## MSMEG_4533 Sulfate-binding protein in Mycolicibacterium smegmatis

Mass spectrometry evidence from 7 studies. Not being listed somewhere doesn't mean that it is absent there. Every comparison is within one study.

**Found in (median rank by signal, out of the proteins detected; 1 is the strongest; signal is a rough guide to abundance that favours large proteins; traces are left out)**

- cultured cells  #99 of 2800 (7 studies, 57 to 160)

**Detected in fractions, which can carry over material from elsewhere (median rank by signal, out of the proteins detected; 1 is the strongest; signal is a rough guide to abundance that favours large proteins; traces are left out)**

- cultured cells, ribosomes  #58 of 3100 (1 study)

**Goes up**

- Mycolicibacterium smegmatis mc2155 wild-type cultures; zinc-limited vs zinc-replete medium: 2.6× (n=3)